# Rhizobium favelukesii Histidinol-phosphate aminotransferase (hisC3)

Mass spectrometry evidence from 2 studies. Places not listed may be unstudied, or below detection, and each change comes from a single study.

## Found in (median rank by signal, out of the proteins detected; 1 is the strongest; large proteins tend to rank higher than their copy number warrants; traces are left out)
- cultured cells; rank 520 of 3300 (1 study)

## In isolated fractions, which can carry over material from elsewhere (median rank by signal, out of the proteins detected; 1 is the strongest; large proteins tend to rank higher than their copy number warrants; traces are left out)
- cultured cells, membranes; rank 260 of 2800 (1 study)
- cultured cells, cytosol; rank 330 of 1800 (1 study)